**Mus musculus Normal mucosa of esophagus-specific gene 1 protein (Nmes1)**

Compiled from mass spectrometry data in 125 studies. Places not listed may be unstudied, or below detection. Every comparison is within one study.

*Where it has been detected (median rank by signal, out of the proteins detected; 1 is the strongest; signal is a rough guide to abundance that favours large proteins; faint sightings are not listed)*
- sperm: no. 63 of 4200 (3 studies, 21 to 310)
- intestinal epithelial cells: no. 180 of 7300 (1 study)
- round spermatids: no. 220 of 6100 (2 studies, 120 to 310)
- large intestine: no. 330 of 7300 (1 study)
- colon epithelial cells: no. 320 of 5800 (4 studies, 130 to 810)
- colon enterocytes: no. 210 of 1500 (1 study)
- spinal cord macrophages: no. 520 of 8400 (1 study)
- blastocyst: no. 390 of 4400 (3 studies, 170 to 3800)
- colon absorptive progenitor cells: no. 250 of 1600 (1 study)
- distal colon: no. 480 of 6000 (1 study)
- colonic mucus: no. 270 of 1500 (1 study)
- proximal colon: no. 540 of 5900 (1 study)
- colon epithelium (Mus musculus with Citrobacter rodentium): no. 600 of 6300 (1 study)
- bone marrow-derived dendritic cells (Mus musculus with Murine coronavirus): no. 460 of 2600 (1 study)
- colon crypt stem cells: no. 410 of 1600 (1 study)
- colon (Mus musculus with Citrobacter rodentium): no. 710 of 4700 (1 study)
- CD8+ T cells: no. 880 of 6600 (9 studies, middle half 560 to 2200)
- testis: no. 840 of 5900 (7 studies, 140 to 4800)
- colon: no. 670 of 3400 (11 studies, middle half 430 to 790)
- intestinal crypts: no. 790 of 4100 (1 study)
- intestine: no. 1100 of 7800 (2 studies, 910 to 1300)
- cecum: no. 880 of 4200 (1 study)
- colon secretory progenitor cells: no. 470 of 1100 (1 study)
- monocytic MDSCs: no. 650 of 1900 (1 study)
- ileum: no. 1300 of 6100 (1 study)
- bone marrow-derived dendritic cells: no. 880 of 2900 (2 studies, 430 to 1300)
- cytotoxic T cells: no. 1500 of 6600 (5 studies, 410 to 2100)
- lung neutrophils: no. 1200 of 4200 (1 study)
- gastric epithelial cells: no. 1300 of 4400 (1 study)
- bEnd.3 cells: no. 1500 of 5300 (2 studies, 1000 to 2000)
- bone marrow neutrophils: no. 1400 of 4000 (3 studies, 1300 to 1900)
- γδT17 cells: no. 1800 of 6100 (1 study)
- blood myeloid cells: no. 1900 of 6000 (1 study)
- Hoxb8-derived macrophages: no. 1900 of 5100 (2 studies, 1800 to 2000)
- bone marrow-derived macrophages: no. 2100 of 6200 (8 studies, middle half 1400 to 4000)
- forearm bone: no. 2400 of 6400 (1 study)
- stomach: no. 2600 of 7700 (3 studies, 2300 to 2700)
- pelvis: no. 2400 of 6100 (1 study)
- synovial fluid cells: no. 1800 of 3100 (1 study)
- femur: no. 2500 of 6200 (1 study)
- calvaria: no. 2300 of 4600 (1 study)
- bone marrow: no. 2700 of 6200 (3 studies, 1600 to 3100)
- cortical thymic epithelial cells: no. 1900 of 2900 (1 study)
- small intestine epithelium: no. 2300 of 4200 (2 studies, 2200 to 2500)
- primary myoblasts: no. 2300 of 4100 (1 study)
- CD4+ T cells: no. 2900 of 6100 (3 studies, 2800 to 4600)
- intestinal organoids: no. 2500 of 4600 (1 study)
- T cells: no. 3200 of 7400 (1 study)
- Th17 cells: no. 2600 of 4600 (2 studies, 1600 to 3600)
- E0771 cells: no. 3000 of 6000 (1 study)
- Y1 cells: no. 2400 of 3400 (1 study)
- spermatocytes: no. 3500 of 7000 (1 study)
- spermatogonia: no. 3800 of 7300 (1 study)
- immortalized bone marrow-derived macrophages: no. 3200 of 5100 (1 study)
- microglia: no. 3200 of 5100 (2 studies, 1500 to 5000)
- small intestine: no. 3800 of 6900 (1 study)
- lung fibroblasts: no. 4000 of 7100 (1 study)
- preosteoclasts: no. 3900 of 5600 (1 study)
- thymus: no. 5000 of 7900 (2 studies, 4700 to 5300)
- cultured microglia: no. 4700 of 7000 (1 study)
- ML-1 cells: no. 4800 of 7000 (1 study)
- gonadal white adipocytes: no. 5200 of 7600 (1 study)

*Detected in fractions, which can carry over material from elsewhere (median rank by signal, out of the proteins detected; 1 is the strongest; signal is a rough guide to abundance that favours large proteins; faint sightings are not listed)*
- small intestinal epithelial cells, membranes: no. 430 of 6400 (1 study)
- bone marrow, membranes: no. 620 of 8900 (1 study)
- intestinal organoids, mitochondria: no. 610 of 2700 (1 study)

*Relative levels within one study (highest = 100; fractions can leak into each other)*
- large intestine 100, stomach 11, bone marrow 8

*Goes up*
- splenic follicular B cells from mice, sorted and activated in culture with anti-IgM and IL-4 for 24 h; Myc knockout vs control: 1.9× (n=3)
- blastocysts from C57BL/6J female x PWK/PhJ male mice, cultured in vitro from 8-cell embryos vs full-grown oocytes of C57BL/6J female mice; blastocyst vs full-grown oocyte: quantified only in Blastocyst (n=2)
- membrane fraction of bone marrow cells from INR leukemic mice co-cultured with bone marrow endothelial cells; Compound 27 Elovl1 inhibitor (7 days) vs vehicle: 1.9× (n=3)
- bone marrow-derived macrophages differentiated in vitro with M-CSF from C57BL/6J mice; LPS (10 ng/ml, 24 h) vs untreated: 7.6× (n=4)
- primary CD4+ T cells from mice transduced with a Foxk1 vector vs primary CD4+ T cells from mice transduced with an empty vector; FOXK1 overexpression vs empty vector, both activated with CD3/CD28 for 24 h: 2.2× (n=4)
- primary CD4+ T cells from mice transduced with a Foxk1 vector vs primary CD4+ T cells from mice transduced with an empty vector; FOXK1 overexpression vs empty vector, both activated with CD3/CD28 for 48 h: 3.3× (n=4)
- duodenum of adult MCPT5WT x ST2f/f littermate control mice; Hpb infection (day 14) vs naive, in control mice: 3.5× (n=4)
- mouse EPP2 pancreatic cancer cells with doxycycline-induced Cas9; 50 nM rapamycin (40 h) vs DMSO in control cells: 1.9× (n=5)
- mouse EPP2 pancreatic cancer cells with doxycycline-induced Cas9; Ctu1 knockout vs control, both with 50 nM rapamycin: 2× (n=5)
- mouse EPP2 pancreatic cancer cells with doxycycline-induced Cas9; 50 nM rapamycin (40 h) vs DMSO in Ctu1 knockout cells: 3.5× (n=5)
- forepaws of mice; RDEB vs wild type, 3-4 weeks old: quantified only in RDEB 4 wk (n=3)
- immortalised bone marrow-derived macrophages (iBMDM) from mice, control sgRNA; LPS (12 h) vs untreated: 1.8× (n=4)
- mini-gut organoids grown from mouse Lgr5+ intestinal stem cells in Matrigel; differentiated enterocyte-like state (Wnt inhibition with IWP-2) vs crypt-like state (Wnt stimulation with CHIR99021): 2.1× (n=3)
- mini-gut organoids grown in Matrigel from mouse Lgr5+ intestinal stem cells; differentiated (Wnt inhibition, IWP-2) vs crypt-like (Wnt stimulation, CHIR99021): 2.1× (n=3)
- kidney of adult male C57BL/6 mice; sepsis-associated acute kidney injury vs sepsis without kidney injury, both 24 h after LPS: quantified only in SA-AKI (n=6)
- lungs of adult mice with doxycycline-inducible Nedd4-2 deletion in lung epithelial cells and littermate controls; Nedd4-2 conditional knockout vs control, both on vehicle food: quantified only in knockout (n=8)
- macrophages differentiated in culture from mouse Hoxb8 progenitors with M-CSF; LPS (100 ng/ml, 24 h) vs untrained: 22× (n=4)
- macrophages differentiated in culture from mouse Hoxb8 progenitors with M-CSF; poly(I:C) (10 µg/ml, 24 h) vs untrained: 16× (n=4)
- MutuDC dendritic cell line from mouse; CpG vs mock: 3.4× (n=3)
- cultured NG2-positive pericytes from mouse skin; siRNA knockdown vs negative control siRNA: 3× (n=3)
- right ventricle of mice; Pkp2 conditional knockout vs control: 1.5× (n=5)
- sorted male germ cells from mouse testis; zygotene vs leptotene spermatocytes: 1.8× (n=3)
- sorted male germ cells from mouse testis; early pachytene vs zygotene spermatocytes: 3.9× (n=3)
- in vitro polarised CD4+ T cells from spleen and lymph nodes of mice; pathogenic Th2 (TSLP + anti-GITR) vs classical Th2 polarisation, in HDAC1 knockout cells: 2.6× (n=4)

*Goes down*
- single pre-implantation mouse embryos; FOXO inhibitor vs none, both under mTOR inhibitor for 5 days: 1.5× (n=4)
- bone marrow-derived macrophages differentiated in vitro with M-CSF from C57BL/6J mice; LPS plus dexamethasone vs LPS alone (24 h): 2.5× (n=4)
- EpCAM+ colonic epithelial cells sorted from distal colon of C57BL/6 mice; wild-type C. rodentium-attached cells (6 dpi) vs uninfected: 1.8× (n=3)
- EpCAM+ colonic epithelial cells sorted from distal colon of C57BL/6 mice; CRM12 C. rodentium-attached cells (6 dpi) vs uninfected: 1.7× (n=3)
- in vitro activated cytotoxic T lymphocytes from mouse, maintained in IL-2; Usp30 knockout vs wild type, IL-2 maintained: 6× (n=4)
- in vitro activated cytotoxic T lymphocytes from mouse, maintained in IL-2; Usp30 knockout vs wild type, both restimulated with anti-CD3 for 4.5 h: 3.6× (n=4)
- in vitro activated cytotoxic T lymphocytes from mouse, maintained in IL-2; Usp30 knockout vs wild type, both restimulated with anti-CD3 for 4.5 h plus cycloheximide: 6.8× (n=4)
- cultured dorsal root ganglion explants of adult wild-type mice; oxaliplatin (50 uM, 48 h) vs vehicle: quantified only in Vehicle (n=4)
- cultured dorsal root ganglion explants of adult wild-type mice; oxaliplatin (25 uM, 48 h) vs vehicle: quantified only in Vehicle (n=4)
- intestinal epithelial cells isolated from the colon of mice; wild-type Citrobacter rodentium infection vs uninfected: 1.7× (n=2)
- quiescent primary lung fibroblasts from mice, grown to confluence in culture; 32 °C vs 37 °C, both in 350 mOsm/l medium: 2× (n=2)
- Wnk1 fl/- MLL-AF9 mouse leukaemia cells grown in culture; 4-hydroxytamoxifen-induced Wnk1 deletion vs ethanol: 1.4× (n=4)
- primary myoblasts isolated from mouse gastrocnemius muscle and expanded in culture; ERK inhibitor (24 h) vs DMSO: 4.8× (n=3)
- sperm from the cauda epididymis of 8-week-old male mice; Tmem232 knockout vs wild type: 2.2× (n=3)
- testes of adult mice; Mov10l1 conditional knockout vs littermate control: 1.7× (n=5)
- testis of six-week-old male C57 mice; NHWD870 (4 mg/kg, 3 weeks) vs untreated: 1.4× (n=3)
- in vitro differentiated Th17 T cells from mouse; Stat3 S727 mutant vs wild type: 2.3× (n=4)

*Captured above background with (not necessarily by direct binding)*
- anti-IgG and anti-ASZ1 immunoprecipitates from adult wild-type mouse testis; ASZ1 pull-down vs IgG control: quantified only in ASZ1 IP (n=2)

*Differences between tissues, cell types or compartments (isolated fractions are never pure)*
- Mus musculus; cTECs vs mTECs: 1.4× lower (n=3)
- Mus musculus; villi vs crypts, both pair-fed: 5.2× higher (n=7)